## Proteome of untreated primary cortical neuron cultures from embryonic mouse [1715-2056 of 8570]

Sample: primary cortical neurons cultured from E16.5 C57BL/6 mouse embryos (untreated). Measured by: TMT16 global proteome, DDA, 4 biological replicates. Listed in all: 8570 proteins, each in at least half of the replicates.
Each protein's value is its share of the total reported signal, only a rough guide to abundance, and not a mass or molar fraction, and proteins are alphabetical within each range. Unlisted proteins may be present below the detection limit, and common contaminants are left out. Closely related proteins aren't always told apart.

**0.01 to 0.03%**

| symbol | accession | name |
| --- | --- | --- |
| Abce1 | P61222 | ATP-binding cassette sub-family E member 1 |
| Abi2 | P62484 | Abl interactor 2 |
| Ablim1 | Q8K4G5 | Actin-binding LIM protein 1 |
| Adam10 | O35598 | Disintegrin and metalloproteinase domain-containing protein 10 |
| Adk | P55264 | Adenosine kinase |
| Aff4 | Q9ESC8 | AF4/FMR2 family member 4 |
| Afg2a | Q3UMC0 | ATPase family gene 2 protein homolog A |
| Agap2 | Q3UHD9 | Arf-GAP with GTPase, ANK repeat and PH domain-containing protein 2 |
| Ahcyl2 | Q68FL4 | Putative adenosylhomocysteinase 3 |
| Ahi1 | Q8K3E5 | Jouberin |
| Aip | O08915 | AH receptor-interacting protein |
| Akap8 | Q9DBR0 | A-kinase anchor protein 8 |
| Ank1 | Q02357 | Ankyrin-1 |
| Ap1g1 | P22892 | AP-1 complex subunit gamma-1 |
| Apoe | P08226 | Apolipoprotein E |
| Arfgap2 | Q99K28 | ADP-ribosylation factor GTPase-activating protein 2 |
| Arhgap32 | Q811P8 | Rho GTPase-activating protein 32 |
| Arl3 | Q9WUL7 | ADP-ribosylation factor-like protein 3 |
| Arl8b | Q9CQW2 | ADP-ribosylation factor-like protein 8B |
| Arvcf | P98203 | Splicing regulator ARVCF |
| Asl | Q91YI0 | Argininosuccinate lyase |
| Aspscr1 | Q8VBT9 | Tether containing UBX domain for GLUT4 |
| Atox1 | O08997 | Copper transport protein ATOX1 |
| Atp2b4 | F7AAP4 | Calcium-transporting ATPase |
| Atp5me | Q06185 | ATP synthase F(0) complex subunit e, mitochondrial |
| Atp6v1d | P57746 | V-type proton ATPase subunit D |
| Bckdha | P50136 | 2-oxoisovalerate dehydrogenase subunit alpha, mitochondrial |
| Bicd2 | Q921C5 | Protein bicaudal D homolog 2 |
| Bltp3b | A2RSJ4 | Bridge-like lipid transfer protein family member 3B |
| Bop1 | P97452 | Ribosome biogenesis protein BOP1 |
| Borcs5 | Q9D920 | BLOC-1-related complex subunit 5 |
| Bpnt2 | Q80V26 | Golgi-resident adenosine 3',5'-bisphosphate 3'-phosphatase |
| Brd3 | Q8K2F0 | Bromodomain-containing protein 3 |
| Brk1 | Q91VR8 | Protein BRICK1 |
| C1qtnf4 | Q8R066 | Complement C1q tumor necrosis factor-related protein 4 |
| Cacna1a | P97445 | Voltage-dependent P/Q-type calcium channel subunit alpha-1A |
| Camk4 | P08414 | Calcium/calmodulin-dependent protein kinase type IV |
| Camlg | P49070 | Guided entry of tail-anchored proteins factor CAMLG |
| Capn2 | O08529 | Calpain-2 catalytic subunit |
| Capn5 | O08688 | Calpain-5 |
| Ccdc177 | Q3UHB8 | Coiled-coil domain-containing protein 177 |
| Cdk11b | P24788 | Cyclin-dependent kinase 11B |
| Celf4 | Q7TSY6 | CUGBP Elav-like family member 4 |
| Cemip | Q8BI06 | Cell migration-inducing and hyaluronan-binding protein |
| Cep131 | Q62036 | Centrosomal protein of 131 kDa |
| Cetn2 | Q9R1K9 | Centrin-2 |
| Cfl2 | P45591 | Cofilin-2 |
| Cic | Q924A2 | Protein capicua homolog |
| Clptm1 | Q8VBZ3 | Putative lipid scramblase CLPTM1 |
| Clu | Q06890 | Clusterin |
| Cluh | Q5SW19 | Clustered mitochondria protein homolog |
| Commd10 | Q8JZY2 | COMM domain-containing protein 10 |
| Copg2 | Q9QXK3 | Coatomer subunit gamma-2 |
| Coro7 | Q9D2V7 | Coronin-7 |
| Cotl1 | Q9CQI6 | Coactosin-like protein |
| Cpne4 | Q8BLR2 | Copine-4 |
| Cpsf1 | Q9EPU4 | Cleavage and polyadenylation specificity factor subunit 1 |
| Creld1 | Q91XD7 | Protein disulfide isomerase Creld1 |
| Crkl | P47941 | Crk-like protein |
| Csnk1a1 | Q8BK63 | Casein kinase I isoform alpha |
| Csnk1d | Q9DC28 | Casein kinase I isoform delta |
| Csnk2a2 | O54833 | Casein kinase II subunit alpha' |
| Csnk2b | P67871 | Casein kinase II subunit beta |
| Ctdp1 | Q7TSG2 | RNA polymerase II subunit A C-terminal domain phosphatase |
| Ctnnd2 | O35927 | Catenin delta-2 |
| Ctps1 | P70698 | CTP synthase 1 |
| Cux1 | H3BJQ9 | Homeobox protein cut-like |
| Cyp46a1 | Q9WVK8 | Cholesterol 24-hydroxylase |
| Dag1 | Q62165 | Dystroglycan 1 |
| Dclk2 | Q6PGN3 | Serine/threonine-protein kinase DCLK2 |
| Dctn4 | Q8CBY8 | Dynactin subunit 4 |
| Ddah2 | Q99LD8 | Putative hydrolase DDAH2 |
| Ddx27 | Q921N6 | Probable ATP-dependent RNA helicase DDX27 |
| Dgkd | E9PUQ8 | Diacylglycerol kinase delta |
| Dgke | Q9R1C6 | Diacylglycerol kinase epsilon |
| Dhodh | O35435 | Dihydroorotate dehydrogenase (quinone), mitochondrial |
| Dicer1 | Q8R418 | Endoribonuclease Dicer |
| Disp2 | Q8CIP5 | Protein dispatched homolog 2 |
| Dlg1 | Q811D0 | Disks large homolog 1 |
| Dlg4 | Q62108 | Disks large homolog 4 |
| Dmxl1 | Q6PNC0 | DmX-like protein 1 |
| Dnajb5 | O89114 | DnaJ homolog subfamily B member 5 |
| Dnajc2 | P54103 | DnaJ homolog subfamily C member 2 |
| Dnmt1 | P13864 | DNA (cytosine-5)-methyltransferase 1 |
| Dop1a | Q8BL99 | Protein DOP1A |
| Dpp3 | Q99KK7 | Dipeptidyl peptidase 3 |
| Dpp8 | Q80YA7 | Dipeptidyl peptidase 8 |
| Dtna | Q9D2N4 | Dystrobrevin alpha |
| Dtx3 | Q80V91 | Probable E3 ubiquitin-protein ligase DTX3 |
| Dzip3 | Q7TPV2 | E3 ubiquitin-protein ligase DZIP3 |
| Eci2 | Q9WUR2 | Enoyl-CoA delta isomerase 2 |
| Edf1 | Q9JMG1 | Endothelial differentiation-related factor 1 |
| Efhd2 | Q9D8Y0 | EF-hand domain-containing protein D2 |
| Ehd4 | Q9EQP2 | EH domain-containing protein 4 |
| Eif2a | Q8BJW6 | Eukaryotic translation initiation factor 2A |
| Eif3e | P60229 | Eukaryotic translation initiation factor 3 subunit E |
| Eml2 | Q7TNG5 | Echinoderm microtubule-associated protein-like 2 |
| Eml4 | Q3UMY5 | Echinoderm microtubule-associated protein-like 4 |
| Ep400 | Q8CHI8 | E1A-binding protein p400 |
| Epb41 | P48193 | Protein 4.1 |
| Epha5 | Q60629 | Ephrin type-A receptor 5 |
| Epm2aip1 | Q8VEH5 | EPM2A-interacting protein 1 |
| Epn1 | Q80VP1 | Epsin-1 |
| Erp44 | Q9D1Q6 | Endoplasmic reticulum resident protein 44 |
| Etfa | Q99LC5 | Electron transfer flavoprotein subunit alpha, mitochondrial |
| Etfb | Q9DCW4 | Electron transfer flavoprotein subunit beta |
| Fabp7 | P51880 | Fatty acid-binding protein, brain |
| Faf2 | Q3TDN2 | FAS-associated factor 2 |
| Far1 | Q922J9 | Fatty acyl-CoA reductase 1 |
| Fbxl16 | A2RT62 | F-box/LRR-repeat protein 16 |
| Fbxo41 | Q6NS60 | F-box only protein 41 |
| Fdxr | Q61578 | NADPH:adrenodoxin oxidoreductase, mitochondrial |
| Fsd1l | E0CXZ1 | Fibronectin type III and SPRY domain containing 1-like |
| Fxr1 | Q61584 | RNA-binding protein FXR1 |
| Glul | P15105 | Glutamine synthetase |
| Glyr1 | Q922P9 | Cytokine-like nuclear factor N-PAC |
| Gnai2 | P08752 | Guanine nucleotide-binding protein G(i) subunit alpha-2 |
| Golga5 | Q9QYE6 | Golgin subfamily A member 5 |
| Gopc | Q8BH60 | Golgi-associated PDZ and coiled-coil motif-containing protein |
| Gorasp2 | Q99JX3 | Golgi reassembly-stacking protein 2 |
| Gpc1 | Q9QZF2 | Glypican-1 |
| Grin1 | P35438 | Glutamate receptor ionotropic, NMDA 1 |
| Grip1 | Q925T6 | Glutamate receptor-interacting protein 1 |
| Grk6 | O70293 | G protein-coupled receptor kinase 6 |
| H1f10 | Q80ZM5 | H1 histone family, member X |
| H3c2/H3c1 | P84228 | Histone H3.2 |
| Hapln1 | Q9QUP5 | Hyaluronan and proteoglycan link protein 1 |
| Hdac4 | Q6NZM9 | Histone deacetylase 4 |
| Heatr1 | G3X9B1 | HEAT repeat-containing protein 1 |
| Homer2 | Q9QWW1 | Homer protein homolog 2 |
| Hs3st1 | O35310 | Heparan sulfate glucosamine 3-O-sulfotransferase 1 |
| Hsd17b12 | O70503 | Very-long-chain 3-oxoacyl-CoA reductase |
| Iqsec3 | Q3TES0 | IQ motif and SEC7 domain-containing protein 3 |
| Irgq | Q8VIM9 | Immunity-related GTPase family Q protein |
| Kifbp | Q6ZPU9 | KIF-binding protein |
| Lactb | Q9EP89 | Serine beta-lactamase-like protein LACTB, mitochondrial |
| Lamb1 | P02469 | Laminin subunit beta-1 |
| Larp7 | Q05CL8 | La-related protein 7 |
| Lemd3 | Q9WU40 | Inner nuclear membrane protein Man1 |
| Lin7c | O88952 | Protein lin-7 homolog C |
| Llgl1 | Q80Y17 | Lethal(2) giant larvae protein homolog 1 |
| Lmo7 | E9PYI7 | LIM domain only 7 |
| Lpl | P11152 | Lipoprotein lipase |
| Lrch2 | Q3UMG5 | Leucine-rich repeat and calponin homology domain-containing protein 2 |
| Lrrc40 | Q9CRC8 | Leucine-rich repeat-containing protein 40 |
| Lss | Q8BLN5 | Lanosterol synthase |
| Luc7l2 | Q7TNC4 | Putative RNA-binding protein Luc7-like 2 |
| Maco1 | Q7TQE6 | Macoilin |
| Maged2 | Q9ER67 | Melanoma-associated antigen D1 |
| Magi3 | Q9EQJ9 | Membrane-associated guanylate kinase, WW and PDZ domain-containing protein 3 |
| Man2b1 | O09159 | Lysosomal alpha-mannosidase |
| Map2k2 | Q63932 | Dual specificity mitogen-activated protein kinase kinase 2 |
| Mapk3 | Q63844 | Mitogen-activated protein kinase 3 |
| Mapk8 | Q91Y86 | Mitogen-activated protein kinase 8 |
| Mark2 | Q05512 | Serine/threonine-protein kinase MARK2 |
| Mbd3 | Q9Z2D8 | Methyl-CpG-binding domain protein 3 |
| Mccc2 | Q3ULD5 | Methylcrotonoyl-CoA carboxylase beta chain, mitochondrial |
| Mdn1 | A2ANY6 | Midasin |
| Me1 | P06801 | NADP-dependent malic enzyme |
| Me3 | Q8BMF3 | NADP-dependent malic enzyme, mitochondrial |
| Med1 | Q925J9 | Mediator of RNA polymerase II transcription subunit 1 |
| Mrpl19 | Q9D338 | Large ribosomal subunit protein bL19m |
| Mrpl3 | Q99N95 | Large ribosomal subunit protein uL3m |
| Mrpl37 | Q921S7 | Large ribosomal subunit protein mL37 |
| Mrpl40 | Q9Z2Q5 | Large ribosomal subunit protein mL40 |
| Mrps15 | Q9DC71 | Small ribosomal subunit protein uS15m |
| Mrps34 | Q9JIK9 | Small ribosomal subunit protein mS34 |
| Mrtfb | P59759 | Myocardin-related transcription factor B |
| Mtmr1 | Q9Z2C4 | Phosphatidylinositol-3-phosphate phosphatase MTMR1 |
| Mtpap | Q9D0D3 | Poly(A) RNA polymerase, mitochondrial |
| Mvd | Q99JF5 | Diphosphomevalonate decarboxylase |
| Myl6 | Q60605 | Myosin light polypeptide 6 |
| Naa50 | Q6PGB6 | N-alpha-acetyltransferase 50 |
| Nae1 | Q8VBW6 | NEDD8-activating enzyme E1 regulatory subunit |
| Nampt | Q99KQ4 | Nicotinamide phosphoribosyltransferase |
| Naxd | Q9CZ42 | ATP-dependent (S)-NAD(P)H-hydrate dehydratase |
| Ncbp1 | Q3UYV9 | Nuclear cap-binding protein subunit 1 |
| Ncoa7 | Q6DFV7 | Nuclear receptor coactivator 7 |
| Ncor1 | Q60974 | Nuclear receptor corepressor 1 |
| Ncs1 | Q8BNY6 | Neuronal calcium sensor 1 |
| Ndufb6 | Q3UIU2 | NADH dehydrogenase [ubiquinone] 1 beta subcomplex subunit 6 |
| Ndufb7 | Q9CR61 | NADH dehydrogenase [ubiquinone] 1 beta subcomplex subunit 7 |
| Ndufb9 | Q9CQJ8 | NADH dehydrogenase [ubiquinone] 1 beta subcomplex subunit 9 |
| Ndufs7 | Q9DC70 | NADH dehydrogenase [ubiquinone] iron-sulfur protein 7, mitochondrial |
| Nipsnap3b | Q9CQE1 | Protein NipSnap homolog 3B |
| Nop58 | Q6DFW4 | Nucleolar protein 58 |
| Nrbp1 | Q99J45 | Nuclear receptor-binding protein |
| Nsd1 | O88491 | Histone-lysine N-methyltransferase, H3 lysine-36 specific |
| Nsd2 | Q8BVE8 | Histone-lysine N-methyltransferase NSD2 |
| Ntrk2 | P15209 | BDNF/NT-3 growth factors receptor |
| Nup205 | A0A0J9YUD5 | Nucleoporin 205 |
| Nup58 | Q8R332 | Nucleoporin p58/p45 |
| Nup98 | Q6PFD9 | Nuclear pore complex protein Nup98-Nup96 |
| Nwd2 | Q6P5U7 | NACHT and WD repeat domain-containing protein 2 |
| Ophn1 | Q99J31 | Oligophrenin-1 |
| Otud4 | B2RRE7 | OTU domain-containing protein 4 |
| Pafah1b3 | Q61205 | Platelet-activating factor acetylhydrolase IB subunit alpha1 |
| Paics | Q9DCL9 | Bifunctional phosphoribosylaminoimidazole carboxylase/phosphoribosylaminoimidazole succinocarboxamide synthetase |
| Pccb | Q99MN9 | Propionyl-CoA carboxylase beta chain, mitochondrial |
| Pcdh1 | F7BJK1 | Protocadherin 1 |
| Pcdh7 | A0A0A6YY83 | Protocadherin 7 |
| Pcdh9 | F8VPK8 | Protocadherin 9 |
| Pcyt1b | Q811Q9 | Choline-phosphate cytidylyltransferase B |
| Pdhx | Q8BKZ9 | Pyruvate dehydrogenase protein X component, mitochondrial |
| Pdxk | Q8K183 | Pyridoxal kinase |
| Pex19 | Q8VCI5 | Peroxisomal biogenesis factor 19 |
| Pgap1 | Q3UUQ7 | GPI inositol-deacylase |
| Pgrmc2 | Q80UU9 | Membrane-associated progesterone receptor component 2 |
| Phf24 | Q80TL4 | PHD finger protein 24 |
| Phyhipl | Q8BGT8 | Phytanoyl-CoA hydroxylase-interacting protein-like |
| Pick1 | Q62083 | PRKCA-binding protein |
| Pitpnc1 | Q8K4R4 | Cytoplasmic phosphatidylinositol transfer protein 1 |
| Pkn1 | P70268 | Serine/threonine-protein kinase N1 |
| Plch2 | A2AP18 | 1-phosphatidylinositol 4,5-bisphosphate phosphodiesterase eta-2 |
| Plcl1 | Q3USB7 | Inactive phospholipase C-like protein 1 |
| Plekha5 | E9Q6H8 | Pleckstrin homology domain containing, family A member 5 |
| Plpbp | Q9Z2Y8 | Pyridoxal phosphate homeostasis protein |
| Plppr4 | Q7TME0 | Phospholipid phosphatase-related protein type 4 |
| Polb | Q8K409 | DNA polymerase beta |
| Poldip3 | Q8BG81 | Polymerase delta-interacting protein 3 |
| Ppfia4 | B8QI36 | Liprin-alpha 4 |
| Ppif | Q99KR7 | Peptidyl-prolyl cis-trans isomerase F, mitochondrial |
| Ppp1cb | P62141 | Serine/threonine-protein phosphatase PP1-beta catalytic subunit |
| Ppp1r13b | Q62415 | Apoptosis-stimulating of p53 protein 1 |
| Ppp1r1b | Q60829 | Protein phosphatase 1 regulatory subunit 1B |
| Ppt1 | O88531 | Palmitoyl-protein thioesterase 1 |
| Prickle2 | Q80Y24 | Prickle-like protein 2 |
| Prpf31 | Q8CCF0 | U4/U6 small nuclear ribonucleoprotein Prp31 |
| Psd | Q5DTT2 | PH and SEC7 domain-containing protein 1 |
| Psma3 | O70435 | Proteasome subunit alpha type-3 |
| Psma6 | Q9QUM9 | Proteasome subunit alpha type-6 |
| Psmb4 | P99026 | Proteasome subunit beta type-4 |
| Psmd9 | Q9CR00 | 26S proteasome non-ATPase regulatory subunit 9 |
| Ptcd3 | Q14C51 | Small ribosomal subunit protein mS39 |
| Ptma | P26350 | Prothymosin alpha |
| Ptprf | A2A8L5 | Receptor-type tyrosine-protein phosphatase F |
| Ptprk | P35822 | Receptor-type tyrosine-protein phosphatase kappa |
| Ptprz1 | B9EKR1 | Receptor-type tyrosine-protein phosphatase zeta |
| Purb | O35295 | Transcriptional regulator protein Pur-beta |
| Rab11fip2 | G3XA57 | Rab11 family-interacting protein 2 |
| Rab11fip5 | A0A0N4SW73 | Rab11 family-interacting protein 5 |
| Rab5a | Q9CQD1 | Ras-related protein Rab-5A |
| Rac1/Rac2 | P63001 | Ras-related C3 botulinum toxin substrate 1 |
| Rap1b | Q99JI6 | Ras-related protein Rap-1b |
| Rap1gap | A2ALS5 | Rap1 GTPase-activating protein 1 |
| Raph1 | F2Z3U3 | Ras association (RalGDS/AF-6) and pleckstrin homology domains 1 |
| Rbbp9 | O88851 | Serine hydrolase RBBP9 |
| Rpl18 | P35980 | Large ribosomal subunit protein eL18 |
| Rpl18a | P62717 | Large ribosomal subunit protein eL20 |
| Rpl19 | P84099 | Large ribosomal subunit protein eL19 |
| Rpl27 | P61358 | Large ribosomal subunit protein eL27 |
| Rpl35a | O55142 | Large ribosomal subunit protein eL33 |
| Rps15a | P62245 | Small ribosomal subunit protein uS8 |
| Rps6ka3 | P18654 | Ribosomal protein S6 kinase alpha-3 |
| Rps6ka5 | Q8C050 | Ribosomal protein S6 kinase alpha-5 |
| Rrp1 | P56183 | Ribosomal RNA processing protein 1 homolog A |
| Rsl1d1 | Q8BVY0 | Ribosomal L1 domain-containing protein 1 |
| Rufy2 | Q8R4C2 | RUN and FYVE domain-containing protein 2 |
| Sar1b | Q9CQC9 | Small COPII coat GTPase SAR1B |
| Satb2 | Q8VI24 | DNA-binding protein SATB2 |
| Scaf1 | Q5U4C3 | Splicing factor, arginine/serine-rich 19 |
| Scamp5 | Q9JKD3 | Secretory carrier-associated membrane protein 5 |
| Scaper | F8VQ70 | S phase cyclin A-associated protein in the ER |
| Sec22b | O08547 | Vesicle-trafficking protein SEC22b |
| Sec62 | Q8BU14 | Translocation protein SEC62 |
| Sec63 | Q8VHE0 | Translocation protein SEC63 homolog |
| Setd3 | Q91WC0 | Actin-histidine N-methyltransferase |
| Sh3pxd2b | A2AAY5 | SH3 and PX domain-containing protein 2B |
| Sirpa | P97797 | Tyrosine-protein phosphatase non-receptor type substrate 1 |
| Slc1a4 | O35874 | Neutral amino acid transporter A |
| Slc25a51 | Q5HZI9 | Mitochondrial nicotinamide adenine dinucleotide transporter SLC25A51 |
| Slc8a1 | P70414 | Sodium/calcium exchanger 1 |
| Slitrk4 | Q810B8 | SLIT and NTRK-like protein 4 |
| Smap | Q9R0P4 | Small acidic protein |
| Smap2 | Q7TN29 | Stromal membrane-associated protein 2 |
| Smpd3 | Q9JJY3 | Sphingomyelin phosphodiesterase 3 |
| Snx27 | Q3UHD6 | Sorting nexin-27 |
| Snx30 | Q8CE50 | Sorting nexin-30 |
| Sort1 | Q6PHU5 | Sortilin |
| Srpra | Q9DBG7 | Signal recognition particle receptor subunit alpha |
| Srrm1 | Q52KI8 | Serine/arginine repetitive matrix protein 1 |
| Srsf4 | Q8VE97 | Serine/arginine-rich splicing factor 4 |
| Stam2 | O88811 | Signal transducing adapter molecule 2 |
| Stk4 | Q9JI11 | Serine/threonine-protein kinase 4 |
| Stoml2 | Q99JB2 | Stomatin-like protein 2, mitochondrial |
| Stub1 | Q9WUD1 | E3 ubiquitin-protein ligase CHIP |
| Stx8 | O88983 | Syntaxin-8 |
| Syap1 | Q9D5V6 | Synapse-associated protein 1 |
| Syne2 | Q6ZWQ0 | Nesprin-2 |
| Syt5 | Q9R0N5 | Synaptotagmin-5 |
| Tacc1 | Q6Y685 | Transforming acidic coiled-coil-containing protein 1 |
| Tbcc | Q8VCN9 | Tubulin-specific chaperone C |
| Tbl2 | Q9R099 | Transducin beta-like protein 2 |
| Tcf20 | Q9EPQ8 | Transcription factor 20 |
| Tex10 | Q3URQ0 | Testis-expressed protein 10 |
| Tex2 | Q6ZPJ0 | Testis-expressed protein 2 |
| Tiam1 | Q60610 | Rho guanine nucleotide exchange factor TIAM1 |
| Tjp1 | P39447 | Tight junction protein 1 |
| Tmed9 | Q99KF1 | Transmembrane emp24 domain-containing protein 9 |
| Tmem132a | Q922P8 | Transmembrane protein 132A |
| Tmem30a | Q8VEK0 | Cell cycle control protein 50A |
| Tmsb4x | P20065 | Thymosin beta-4 |
| Tnr | Q8BYI9 | Tenascin-R |
| Tppp3 | Q9CRB6 | Tubulin polymerization-promoting protein family member 3 |
| Trappc9 | Q3U0M1 | Trafficking protein particle complex subunit 9 |
| Trrap | Q80YV3 | Transformation/transcription domain-associated protein |
| Tsc2 | Q61037 | Tuberin |
| Tuba4a | P68368 | Tubulin alpha-4A chain |
| Tubb2a | Q7TMM9 | Tubulin beta-2A chain |
| Ube2i | P63280 | SUMO-conjugating enzyme UBC9 |
| Ube2m | P61082 | NEDD8-conjugating enzyme Ubc12 |
| Ube2n | P61089 | Ubiquitin-conjugating enzyme E2 N |
| Ube4a | E9Q735 | Ubiquitin conjugation factor E4 A |
| Ubqln4 | Q99NB8 | Ubiquilin-4 |
| Ubr5 | Q80TP3 | E3 ubiquitin-protein ligase UBR5 |
| Uchl5 | Q9WUP7 | Ubiquitin carboxyl-terminal hydrolase isozyme L5 |
| Ufd1 | P70362 | Ubiquitin recognition factor in ER-associated degradation protein 1 |
| Ugp2 | Q91ZJ5 | UTP--glucose-1-phosphate uridylyltransferase |
| Upf2 | A2AT37 | Regulator of nonsense transcripts 2 |
| Vars2 | Q3U2A8 | Valine--tRNA ligase, mitochondrial |
| Vasp | P70460 | Vasodilator-stimulated phosphoprotein |
| Vps13c | Q8BX70 | Intermembrane lipid transfer protein VPS13C |
| Vps13d | B1ART2 | Vacuolar protein sorting 13D |
| Vps28 | Q9D1C8 | Vacuolar protein sorting-associated protein 28 homolog |
| Vps33a | Q9D2N9 | Vacuolar protein sorting-associated protein 33A |
| Vps51 | Q3UVL4 | Vacuolar protein sorting-associated protein 51 homolog |
| Vps52 | Q8C754 | Vacuolar protein sorting-associated protein 52 homolog |
| Vps9d1 | Q8C190 | VPS9 domain-containing protein 1 |
| Vrk1 | Q80X41 | Serine/threonine-protein kinase VRK1 |
| Vwa5a | Q99KC8 | von Willebrand factor A domain-containing protein 5A |
| Wasf1 | Q8R5H6 | Actin-binding protein WASF1 |
| Washc5 | Q8C2E7 | WASH complex subunit 5 |
| Wasl | Q91YD9 | Actin nucleation-promoting factor WASL |
| Wdr37 | Q8CBE3 | WD repeat-containing protein 37 |
| Wdr48 | Q8BH57 | WD repeat-containing protein 48 |
| Wrnip1 | Q91XU0 | ATPase WRNIP1 |
| Wtap | Q9ER69 | Pre-mRNA-splicing regulator WTAP |
| Xpo7 | Q9EPK7 | Exportin-7 |
| Zc3h4 | Q6ZPZ3 | Zinc finger CCCH domain-containing protein 4 |
| Zfr2 | E9Q5M4 | Zinc finger RNA binding protein 2 |
| Znf598 | Q80YR4 | E3 ubiquitin-protein ligase ZNF598 |
| Zranb2 | Q9R020 | Zinc finger Ran-binding domain-containing protein 2 |